**Sus scrofa FNBP1L Formin-binding protein 1-like**

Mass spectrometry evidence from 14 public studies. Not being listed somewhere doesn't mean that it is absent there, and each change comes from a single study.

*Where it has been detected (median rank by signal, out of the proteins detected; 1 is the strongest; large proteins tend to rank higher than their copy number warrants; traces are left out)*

* right ventricle | rank 560 of 5000 (1 study)
* right atrium | rank 630 of 5200 (1 study)
* left ventricle | rank 710 of 5000 (1 study)
* left atrium | rank 750 of 5200 (1 study)
* endometrium | rank 1100 of 5100 (1 study)
* pancreatic ductal organoids | rank 2100 of 8300 (1 study)
* lung | rank 2400 of 6100 (1 study)
* anterior pituitary cells | rank 2400 of 6400 (1 study)
* lung | rank 2100 of 4600 (1 study)
* pancreas | rank 2600 of 6500 (2 studies, 1800 to 3300)
* stomach pylorus | rank 1900 of 3000 (1 study)
* kidney | rank 2100 of 3300 (1 study)
* caudate nucleus | rank 2900 of 5100 (1 study)
* granulosa cells | rank 2800 of 4300 (1 study)
* liver | rank 3700 of 5600 (1 study)
* pituitary gland | rank 4400 of 6400 (1 study)